Human KM-12 colorectal cancer cells after 2 h of the TRK PROTAC CG-428 versus DMSO

KM-12 cells carry a TPM3–NTRK1 fusion, and their growth depends on the resulting active TRKA kinase. CG-428 is a published PROTAC degrader of TRK kinases: it links a TRK-binding ligand to an E3 ligase ligand, which marks TRK for proteasomal destruction. Here whole-cell lysates of cells given 100 nM CG-428 for 2 hours were compared with DMSO-treated cells.

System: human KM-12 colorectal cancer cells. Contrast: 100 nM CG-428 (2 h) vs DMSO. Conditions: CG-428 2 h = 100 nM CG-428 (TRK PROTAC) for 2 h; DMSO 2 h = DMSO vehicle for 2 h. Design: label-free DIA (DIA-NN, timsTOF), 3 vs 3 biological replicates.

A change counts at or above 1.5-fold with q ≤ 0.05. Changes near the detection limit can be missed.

Of 6695 proteins tested, 62 were higher and 193 lower in “CG-428 2 h” than in “DMSO 2 h”.

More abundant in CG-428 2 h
HBP1 (HMG box-containing protein 1): 2.3x, 3/3 agree, q=0.04; IQCB1 (IQ calmodulin-binding motif-containing protein 1): 2.2x, 3/3 agree, q=0.004; TNFAIP1 (BTB/POZ domain-containing adapter for CUL3-mediated RhoA degradation protein 2): 2x, 3/3 agree, q=0.03; ARHGAP19 (Rho GTPase-activating protein 19): 2x, 3/3 agree, q=0.04; CEP135 (Centrosomal protein of 135 kDa): 1.9x, 3/3 agree, q=0.01; TRPC4 (Short transient receptor potential channel 4): 1.9x, 3/3 agree, q=0.01; ALMS1 (Centrosome-associated protein ALMS1): 1.9x, 3/3 agree, q=0.008; ZNF701 (Zinc finger protein 701): 1.9x, 3/3 agree, q=0.007; HEXIM2 (Protein HEXIM2): 1.9x, 3/3 agree, q=0.01; CCNT2 (Cyclin-T2): 1.9x, 3/3 agree, q=0.02; ZNF587 (Zinc finger protein 587): 1.8x, 3/3 agree, q=0.05; NMES1 (Normal mucosa of esophagus-specific gene 1 protein): 1.8x, 2/2 agree, q=0.04; SNX33 (Sorting nexin-33): 1.8x, 3/3 agree, q=0.009; PCGF5 (Polycomb group RING finger protein 5): 1.7x, 3/3 agree, q=0.04; GPBP1L1 (Vasculin-like protein 1): 1.7x, 3/3 agree, q=0.004; TMEM9B (Transmembrane protein 9B): 1.7x, 3/3 agree, q=0.03; S100A14 (Protein S100-A14): 1.7x, 3/3 agree, q=0.006; FBXO45 (F-box/SPRY domain-containing protein 1): 1.7x, 3/3 agree, q=0.009; SNAP23 (Synaptosomal-associated protein 23): 1.7x, 3/3 agree, q=0.004; FAM193B (Protein FAM193B): 1.7x, 3/3 agree, q=0.04; RAD54L (DNA repair and recombination protein RAD54-like): 1.7x, 3/3 agree, q=0.04; CBX6 (Chromobox protein homolog 6): 1.7x, 3/3 agree, q=0.02; PWWP3A (PWWP domain-containing DNA repair factor 3A): 1.7x, 3/3 agree, q=0.03; SUPT4H1 (Transcription elongation factor SPT4): 1.6x, 3/3 agree, q=0.02; ETV3 (ETS translocation variant 3): 1.6x, 3/3 agree, q=0.009; WDR83 (WD repeat domain-containing protein 83): 1.6x, 3/3 agree, q=0.04.
CLRN3 (Clarin-3): 1.6x, 3/3 agree, q=0.03; CYSTM1 (Cysteine-rich and transmembrane domain-containing protein 1): 1.6x, 3/3 agree, q=0.04; PPM1D (Protein phosphatase 1D): 1.6x, 3/3 agree, q=0.009; PLEKHB2 (Pleckstrin homology domain-containing family B member 2): 1.6x, 3/3 agree, q=0.02; MED28 (Mediator of RNA polymerase II transcription subunit 28): 1.6x, 3/3 agree, q=0.008; DLG5 (Disks large homolog 5): 1.6x, 3/3 agree, q=0.009; GPSM2 (G-protein-signaling modulator 2): 1.6x, 3/3 agree, q=0.03; BNIP3L (BCL2/adenovirus E1B 19 kDa protein-interacting protein 3-like): 1.6x, 3/3 agree, q=0.04; ARHGEF39 (Rho guanine nucleotide exchange factor 39): 1.6x, 3/3 agree, q=0.008; SF3B5 (Splicing factor 3B subunit 5): 1.6x, 3/3 agree, q=0.01; ATXN1L (Ataxin-1-like): 1.6x, 3/3 agree, q=0.02; PCGF6 (Polycomb group RING finger protein 6): 1.6x, 3/3 agree, q=0.01; GTF2H2/GTF2H2C (General transcription factor IIH subunit 2): 1.6x, 3/3 agree, q=0.009; SASS6 (Spindle assembly abnormal protein 6 homolog): 1.6x, 3/3 agree, q=0.02; ZFP36L2 (mRNA decay activator protein ZFP36L2): 1.6x, 3/3 agree, q=0.006; MCUB (Calcium uniporter regulatory subunit MCUb, mitochondrial): 1.6x, 3/3 agree, q=0.007; SEMA3B (Semaphorin-3B): 1.6x, 3/3 agree, q=0.02; ZNF668 (Zinc finger protein 668): 1.6x, 3/3 agree, q=0.03; MYO9A (Unconventional myosin-IXa): 1.6x, 3/3 agree, q=0.03; CSNK1G1 (Casein kinase I isoform gamma-1): 1.6x, 3/3 agree, q=0.01; ZDHHC17 (Palmitoyltransferase ZDHHC17): 1.5x, 3/3 agree, q=0.03; C1orf43 (Protein C1orf43): 1.5x, 3/3 agree, q=0.02; BHLHE41 (Class E basic helix-loop-helix protein 41): 1.5x, 3/3 agree, q=0.02; CAMSAP2 (Calmodulin-regulated spectrin-associated protein 2): 1.5x, 3/3 agree, q=0.02; POLR2I (DNA-directed RNA polymerase II subunit RPB9): 1.5x, 3/3 agree, q=0.007; FBRSL1 (Fibrosin-1-like protein): 1.5x, 3/3 agree, q=0.02.
PNMA1 (Paraneoplastic antigen Ma1): 1.5x, 3/3 agree, q=0.01; RESF1 (Retroelement silencing factor 1): 1.5x, 3/3 agree, q=0.04; SIPA1 (Signal-induced proliferation-associated protein 1): 1.5x, 3/3 agree, q=0.02; IGFBP3 (Insulin-like growth factor-binding protein 3): 1.5x, 3/3 agree, q=0.01; PTPRG (Receptor-type tyrosine-protein phosphatase gamma): 1.5x, 3/3 agree, q=0.009; GLT8D1 (Glycosyltransferase 8 domain-containing protein 1): 1.5x, 3/3 agree, q=0.04; TNFRSF21 (Tumor necrosis factor receptor superfamily member 21): 1.5x, 3/3 agree, q=0.03; BCL9L (B-cell CLL/lymphoma 9-like protein): 1.5x, 3/3 agree, q=0.01; TMEM94 (Transmembrane protein 94): 1.5x, 3/3 agree, q=0.01; MCM8 (DNA helicase MCM8): 1.5x, 3/3 agree, q=0.05.

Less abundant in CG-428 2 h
UBE2E1 (Ubiquitin-conjugating enzyme E2 E1): 11x, 3/3 agree, q=0.005; SYNGR2 (Synaptogyrin-2): 5.1x, 3/3 agree, q=0.007; STAU1 (Double-stranded RNA-binding protein Staufen homolog 1): 4.9x, 3/3 agree, q=0.0003; MAP1LC3B2/MAP1LC3B (Microtubule-associated protein 1 light chain 3 beta 2): 3.9x, 2/2 agree, q=0.01; TPM2 (Tropomyosin beta chain): 3.7x, 2/2 agree, q=0.03; TSPAN8 (Tetraspanin-8): 3.4x, 3/3 agree, q=0.04; KIAA1191 (Putative monooxygenase p33MONOX): 3.4x, 3/3 agree, q=0.002; EEF1A2 (Elongation factor 1-alpha 2): 3.4x, 3/3 agree, q=0.0001; SYNE1 (Nesprin-1): 3.3x, 3/3 agree, q=0.005; SNRPA (U1 small nuclear ribonucleoprotein A): 3.2x, 3/3 agree, q=0.004; CD59 (CD59 glycoprotein): 2.9x, 3/3 agree, q=0.02; DPM3 (Dolichol-phosphate mannosyltransferase subunit 3): 2.9x, 3/3 agree, q=0.01; ATP5F1D (ATP synthase F(1) complex subunit delta, mitochondrial): 2.8x, 3/3 agree, q=0.009; GGCT (Gamma-glutamylcyclotransferase): 2.8x, 3/3 agree, q=0.007; DTD1 (D-aminoacyl-tRNA deacylase 1): 2.6x, 3/3 agree, q=0.0003; FOSL1 (Fos-related antigen 1): 2.5x, 3/3 agree, q=0.009; TMUB1 (Transmembrane and ubiquitin-like domain-containing protein 1): 2.5x, 3/3 agree, q=0.009; KLF16 (Krueppel-like factor 16): 2.5x, 3/3 agree, q=0.01; UBE2D3 (Ubiquitin-conjugating enzyme E2 D3): 2.5x, 3/3 agree, q=0.002; YWHAB (14-3-3 protein beta/alpha): 2.4x, 3/3 agree, q=0.01; DCTN3 (Dynactin subunit 3): 2.4x, 3/3 agree, q=0.003.
MAFK (Transcription factor MafK): 2.4x, 3/3 agree, q=0.003; JPT1 (Jupiter microtubule associated homolog 1): 2.4x, 3/3 agree, q=0.03; NHP2 (H/ACA ribonucleoprotein complex subunit 2): 2.3x, 3/3 agree, q=0.02; MRPL18 (Large ribosomal subunit protein uL18m): 2.2x, 3/3 agree, q=0.004; PIN4 (Peptidyl-prolyl cis-trans isomerase NIMA-interacting 4): 2.2x, 3/3 agree, q=0.006; F11R (Junctional adhesion molecule A): 2.2x, 3/3 agree, q=0.007; NFYA (Nuclear transcription factor Y subunit alpha): 2.2x, 3/3 agree, q=0.04; MRPL43 (Large ribosomal subunit protein mL43): 2.1x, 3/3 agree, q=0.001; PPIL1 (Peptidyl-prolyl cis-trans isomerase-like 1): 2.1x, 3/3 agree, q=0.01; PTBP2 (Polypyrimidine tract-binding protein 2): 2.1x, 3/3 agree, q=0.01; SZRD1 (SUZ RNA-binding domain-containing): 2.1x, 3/3 agree, q=0.004; CFAP298 (Cilia- and flagella-associated protein 298): 2x, 3/3 agree, q=0.005; ZFAND6 (AN1-type zinc finger protein 6): 2x, 3/3 agree, q=0.009; ZER1 (Protein zer-1 homolog): 2x, 3/3 agree, q=0.02; PFDN1 (Prefoldin subunit 1): 2x, 3/3 agree, q=0.009; UBE2V1 (Ubiquitin-conjugating enzyme E2 variant 1): 2x, 3/3 agree, q=0.01; NTRK1 (High affinity nerve growth factor receptor): 2x, 3/3 agree, q=0.005; SRI (Sorcin): 1.9x, 3/3 agree, q=0.03; TUT4 (Terminal uridylyltransferase 4): 1.9x, 3/3 agree, q=0.009; ALG13 (UDP-N-acetylglucosamine transferase subunit ALG13): 1.9x, 3/3 agree, q=0.01; CHMP1A (Charged multivesicular body protein 1a): 1.9x, 3/3 agree, q=0.03.
TMLHE (Trimethyllysine dioxygenase, mitochondrial): 1.9x, 3/3 agree, q=0.02; NAA20 (N-alpha-acetyltransferase 20): 1.9x, 3/3 agree, q=0.004; CSTB (Cystatin-B): 1.9x, 3/3 agree, q=0.03; PPP1CC (Serine/threonine-protein phosphatase PP1-gamma catalytic subunit): 1.9x, 3/3 agree, q=0.006; ARPC1B (Actin-related protein 2/3 complex subunit 1B): 1.9x, 3/3 agree, q=0.007; ZFP14 (Zinc finger protein 14 homolog): 1.9x, 2/2 agree, q=0.02; EIF4H (Eukaryotic translation initiation factor 4H): 1.9x, 3/3 agree, q=0.007; CTBP1 (C-terminal-binding protein 1): 1.8x, 3/3 agree, q=0.002; NCR3LG1 (Natural cytotoxicity triggering receptor 3 ligand 1): 1.8x, 3/3 agree, q=0.009; TIMP1 (Metalloproteinase inhibitor 1): 1.8x, 3/3 agree, q=0.003; NAGA (Alpha-N-acetylgalactosaminidase): 1.8x, 3/3 agree, q=0.009; AHCYL2 (Adenosylhomocysteinase 3): 1.8x, 3/3 agree, q=0.009; ZNRD2 (Protein ZNRD2): 1.8x, 3/3 agree, q=0.003; PSMB4 (Proteasome subunit beta type-4): 1.8x, 3/3 agree, q=0.01; MTRES1 (Mitochondrial transcription rescue factor 1): 1.8x, 3/3 agree, q=0.01; NDUFAF3 (NADH dehydrogenase [ubiquinone] 1 alpha subcomplex assembly factor 3): 1.8x, 3/3 agree, q=0.008; GGPS1 (Geranylgeranyl pyrophosphate synthase): 1.8x, 3/3 agree, q=0.02; SMIM20 (Small integral membrane protein 20): 1.8x, 3/3 agree, q=0.007; MBNL1 (Muscleblind-like protein 1): 1.8x, 3/3 agree, q=0.002; SMYD3 (Histone-lysine N-methyltransferase SMYD3): 1.8x, 3/3 agree, q=0.004; PODXL (Podocalyxin): 1.8x, 3/3 agree, q=0.01.
BLOC1S3 (Biogenesis of lysosome-related organelles complex 1 subunit 3): 1.8x, 3/3 agree, q=0.009; LSM7 (U6 snRNA-associated Sm-like protein LSm7): 1.8x, 3/3 agree, q=0.04; POLR2M (DNA-directed RNA polymerase II subunit GRINL1A): 1.8x, 3/3 agree, q=0.007; POLL (DNA polymerase lambda): 1.8x, 3/3 agree, q=0.01; MYL9 (Myosin regulatory light polypeptide 9): 1.8x, 3/3 agree, q=0.008; SVIP (Small VCP/p97-interacting protein): 1.7x, 3/3 agree, q=0.02; SDSL (Serine dehydratase-like): 1.7x, 3/3 agree, q=0.01; EEF1G (Elongation factor 1-gamma): 1.7x, 3/3 agree, q=0.003; EIF4E (Eukaryotic translation initiation factor 4E): 1.7x, 3/3 agree, q=0.003; PSMD4 (26S proteasome non-ATPase regulatory subunit 4): 1.7x, 3/3 agree, q=0.004; PACSIN2 (Protein kinase C and casein kinase substrate in neurons protein 2): 1.7x, 3/3 agree, q=0.002; SERF2 (Small EDRK-rich factor 2): 1.7x, 3/3 agree, q=0.03; RPL29 (Large ribosomal subunit protein eL29): 1.7x, 3/3 agree, q=0.006; PLEKHF1 (Pleckstrin homology domain-containing family F member 1): 1.7x, 3/3 agree, q=0.006; TBCB (Tubulin-folding cofactor B): 1.7x, 3/3 agree, q=0.04; VKORC1 (Vitamin K epoxide reductase complex subunit 1): 1.7x, 3/3 agree, q=0.01; FAM13A (Protein FAM13A): 1.7x, 3/3 agree, q=0.02; LSM3 (U6 snRNA-associated Sm-like protein LSm3): 1.7x, 3/3 agree, q=0.007; PTTG1/PTTG2 (Securin): 1.7x, 3/3 agree, q=0.02; LIPA (Lysosomal acid lipase/cholesteryl ester hydrolase): 1.7x, 3/3 agree, q=0.009; CHMP2B (Charged multivesicular body protein 2b): 1.7x, 3/3 agree, q=0.04.
ZNF207 (BUB3-interacting and GLEBS motif-containing protein ZNF207): 1.7x, 3/3 agree, q=0.005; ATP5IF1 (ATPase inhibitor, mitochondrial): 1.7x, 3/3 agree, q=0.009; NCK2 (Cytoplasmic protein NCK2): 1.7x, 3/3 agree, q=0.009; PCNP (PEST proteolytic signal-containing nuclear protein): 1.7x, 3/3 agree, q=0.02; PSMB6 (Proteasome subunit beta type-6): 1.7x, 3/3 agree, q=0.003; COPZ1 (Coatomer subunit zeta-1): 1.7x, 3/3 agree, q=0.005; SDF2L1 (Stromal cell-derived factor 2-like protein 1): 1.7x, 3/3 agree, q=0.007; S100A11 (Protein S100-A11): 1.7x, 3/3 agree, q=0.01; ALAS1 (5-aminolevulinate synthase, non-specific, mitochondrial): 1.7x, 3/3 agree, q=0.007; TIAL1 (Nucleolysin TIAR): 1.7x, 3/3 agree, q=0.007; UQCR10 (Cytochrome b-c1 complex subunit 9): 1.7x, 3/3 agree, q=0.009; PCNA (Proliferating cell nuclear antigen): 1.7x, 3/3 agree, q=0.005; MDH2 (Malate dehydrogenase, mitochondrial): 1.7x, 3/3 agree, q=0.02; RXRB (Retinoic acid receptor RXR-beta): 1.7x, 3/3 agree, q=0.008; STK26 (Serine/threonine-protein kinase 26): 1.7x, 3/3 agree, q=0.004; DECR1 (2,4-dienoyl-CoA reductase [(3E)-enoyl-CoA-producing], mitochondrial): 1.7x, 3/3 agree, q=0.007; JUNB (Transcription factor JunB): 1.7x, 3/3 agree, q=0.005; HSPE1 (10 kDa heat shock protein, mitochondrial): 1.7x, 3/3 agree, q=0.01; HMGA1 (High mobility group protein HMG-I/HMG-Y): 1.7x, 3/3 agree, q=0.005; JUN (Transcription factor Jun): 1.7x, 3/3 agree, q=0.01; SLCO4A1 (Solute carrier organic anion transporter family member 4A1): 1.7x, 3/3 agree, q=0.007.
FDX1 (Adrenodoxin, mitochondrial): 1.7x, 3/3 agree, q=0.02; TAGLN2 (Transgelin-2): 1.6x, 3/3 agree, q=0.03; LXN (Latexin): 1.6x, 3/3 agree, q=0.01; PRPSAP2 (Phosphoribosyl pyrophosphate synthase-associated protein 2): 1.6x, 3/3 agree, q=0.005; CCT8 (T-complex protein 1 subunit theta): 1.6x, 3/3 agree, q=0.003; MISP3 (Uncharacterized protein MISP3): 1.6x, 3/3 agree, q=0.007; PSMA1 (Proteasome subunit alpha type-1): 1.6x, 3/3 agree, q=0.005; UBE2A (Ubiquitin-conjugating enzyme E2 A): 1.6x, 3/3 agree, q=0.02; KIAA1143 (Uncharacterized protein KIAA1143): 1.6x, 3/3 agree, q=0.009; WASH3P/WASH2P (Putative WAS protein family homolog 3): 1.6x, 3/3 agree, q=0.03; SFN (14-3-3 protein sigma): 1.6x, 3/3 agree, q=0.02; PCBD1 (Pterin-4-alpha-carbinolamine dehydratase): 1.6x, 3/3 agree, q=0.01; CMC2 (COX assembly mitochondrial protein 2 homolog): 1.6x, 3/3 agree, q=0.02; ANGEL2 (Protein angel homolog 2): 1.6x, 3/3 agree, q=0.03; UBE2S (Ubiquitin-conjugating enzyme E2 S): 1.6x, 3/3 agree, q=0.006; UBIAD1 (UbiA prenyltransferase domain-containing protein 1): 1.6x, 3/3 agree, q=0.02; MEF2D (Myocyte-specific enhancer factor 2D): 1.6x, 3/3 agree, q=0.01; RPL36 (Large ribosomal subunit protein eL36): 1.6x, 3/3 agree, q=0.02; PPP4C (Serine/threonine-protein phosphatase 4 catalytic subunit): 1.6x, 3/3 agree, q=0.007; GAPDH (Glyceraldehyde-3-phosphate dehydrogenase): 1.6x, 3/3 agree, q=0.02; RBM12 (RNA-binding protein 12): 1.6x, 3/3 agree, q=0.005.
ANXA2 (Annexin A2): 1.6x, 3/3 agree, q=0.005; SYPL1 (Synaptophysin-like protein 1): 1.6x, 3/3 agree, q=0.009; GET3 (ATPase GET3): 1.6x, 3/3 agree, q=0.005; BRF1 (Transcription factor IIIB 90 kDa subunit): 1.6x, 3/3 agree, q=0.01; CCDC9 (Coiled-coil domain-containing protein 9): 1.6x, 3/3 agree, q=0.009; ALKBH4 (Alpha-ketoglutarate-dependent dioxygenase alkB homolog 4): 1.6x, 3/3 agree, q=0.02; PURA (Transcriptional activator protein Pur-alpha): 1.6x, 3/3 agree, q=0.007; DHRS4 (Dehydrogenase/reductase SDR family member 4): 1.6x, 3/3 agree, q=0.005; MPLKIP (M-phase-specific PLK1-interacting protein): 1.6x, 3/3 agree, q=0.04; YRDC (Threonylcarbamoyl-AMP synthase): 1.6x, 3/3 agree, q=0.02; PSMA6 (Proteasome subunit alpha type-6): 1.6x, 3/3 agree, q=0.005; EIF2A (Eukaryotic translation initiation factor 2A): 1.6x, 3/3 agree, q=0.008; SNRPD2 (Small nuclear ribonucleoprotein Sm D2): 1.6x, 3/3 agree, q=0.007; FUBP3 (Far upstream element-binding protein 3): 1.6x, 3/3 agree, q=0.005; CHPT1 (Cholinephosphotransferase 1): 1.6x, 3/3 agree, q=0.03; PSMA3 (Proteasome subunit alpha type-3): 1.6x, 3/3 agree, q=0.008; S100A4 (Protein S100-A4): 1.6x, 3/3 agree, q=0.01; XYLB (Xylulose kinase): 1.6x, 3/3 agree, q=0.04; RAD23B (UV excision repair protein RAD23 homolog B): 1.6x, 3/3 agree, q=0.03; HNRNPH1 (Heterogeneous nuclear ribonucleoprotein H): 1.6x, 3/3 agree, q=0.008; PA2G4 (Proliferation-associated protein 2G4): 1.6x, 3/3 agree, q=0.005.
LASP1 (LIM and SH3 domain protein 1): 1.6x, 3/3 agree, q=0.02; POLD3 (DNA polymerase delta subunit 3): 1.6x, 3/3 agree, q=0.004; CRYL1 (Lambda-crystallin homolog): 1.6x, 3/3 agree, q=0.02; LYPLA1 (Acyl-protein thioesterase 1): 1.6x, 3/3 agree, q=0.009; CSRP1 (Cysteine and glycine-rich protein 1): 1.6x, 3/3 agree, q=0.007; EEF1D (Elongation factor 1-delta): 1.5x, 3/3 agree, q=0.004; TTC9C (Tetratricopeptide repeat protein 9C): 1.5x, 3/3 agree, q=0.01; C1QBP (Complement component 1 Q subcomponent-binding protein, mitochondrial): 1.5x, 3/3 agree, q=0.01; CARS2 (Probable cysteine--tRNA ligase, mitochondrial): 1.5x, 3/3 agree, q=0.01; MCL1 (Induced myeloid leukemia cell differentiation protein Mcl-1): 1.5x, 3/3 agree, q=0.04; SEPTIN11 (Septin-11): 1.5x, 3/3 agree, q=0.004; SPATA20 (Spermatogenesis-associated protein 20): 1.5x, 3/3 agree, q=0.04; ZNF324 (Zinc finger protein 324A): 1.5x, 3/3 agree, q=0.04; SLC25A33 (Solute carrier family 25 member 33): 1.5x, 3/3 agree, q=0.02; SAR1A (Small COPII coat GTPase SAR1A): 1.5x, 3/3 agree, q=0.02; GTPBP3 (5-taurinomethyluridine-[tRNA] synthase subunit GTPB3, mitochondrial): 1.5x, 3/3 agree, q=0.02; UBE2N (Ubiquitin-conjugating enzyme E2 N): 1.5x, 3/3 agree, q=0.05; PLCB3 (1-phosphatidylinositol 4,5-bisphosphate phosphodiesterase beta-3): 1.5x, 3/3 agree, q=0.007; EEF1A1 (Elongation factor 1-alpha 1): 1.5x, 3/3 agree, q=0.004; PPIL3 (Peptidyl-prolyl cis-trans isomerase-like 3): 1.5x, 3/3 agree, q=0.02; RAB11B (Ras-related protein Rab-11B): 1.5x, 3/3 agree, q=0.01.
RBBP4 (Histone-binding protein RBBP4): 1.5x, 3/3 agree, q=0.005; SSBP1 (Single-stranded DNA-binding protein, mitochondrial): 1.5x, 3/3 agree, q=0.02; NME6 (Nucleoside diphosphate kinase 6): 1.5x, 3/3 agree, q=0.01; PHF23 (PHD finger protein 23): 1.5x, 3/3 agree, q=0.008; SNF8 (Vacuolar-sorting protein SNF8): 1.5x, 3/3 agree, q=0.02; ATF2 (Cyclic AMP-dependent transcription factor ATF-2): 1.5x, 3/3 agree, q=0.02; CTBP2 (C-terminal-binding protein 2): 1.5x, 3/3 agree, q=0.007; ACTBL2 (Beta-actin-like protein 2): 1.5x, 3/3 agree, q=0.005; TXLNA (Alpha-taxilin): 1.5x, 3/3 agree, q=0.005; EIF3F (Eukaryotic translation initiation factor 3 subunit F): 1.5x, 3/3 agree, q=0.008; PSMB1 (Proteasome subunit beta type-1): 1.5x, 3/3 agree, q=0.009; NSL1 (Kinetochore-associated protein NSL1 homolog): 1.5x, 3/3 agree, q=0.009; DENR (Density-regulated protein): 1.5x, 3/3 agree, q=0.03; PSMG2 (Proteasome assembly chaperone 2): 1.5x, 3/3 agree, q=0.04; IRGQ (Immunity-related GTPase family Q protein): 1.5x, 3/3 agree, q=0.02; RYBP (RING1 and YY1-binding protein): 1.5x, 3/3 agree, q=0.01; PSEN1 (Presenilin-1): 1.5x, 3/3 agree, q=0.04; PSMG1 (Proteasome assembly chaperone 1): 1.5x, 3/3 agree, q=0.01; JUND (Transcription factor JunD): 1.5x, 3/3 agree, q=0.008; NAA25 (N-alpha-acetyltransferase 25, NatB auxiliary subunit): 1.5x, 3/3 agree, q=0.005; CDC42EP5 (Cdc42 effector protein 5): 1.5x, 3/3 agree, q=0.04.
MRI1 (Methylthioribose-1-phosphate isomerase): 1.5x, 3/3 agree, q=0.04; CDH1 (Cadherin-1): 1.5x, 3/3 agree, q=0.009; CHMP2A (Charged multivesicular body protein 2a): 1.5x, 3/3 agree, q=0.01; TBC1D10A (TBC1 domain family member 10A): 1.5x, 3/3 agree, q=0.02.

NTRK1 falls about twofold. The short-lived MAPK-responsive transcription factor FOSL1 drops as well, as expected when TRK signalling is cut off, and the small Maf factor MAFK is also lower. Many other decreases, led by a roughly tenfold fall in UBE2E1, have no clear connection to TRK. The other degrader tested, JWJ-378, lowered NTRK1 further at this time point while altering far fewer proteins, so part of this list may reflect off-target effects of CG-428 itself.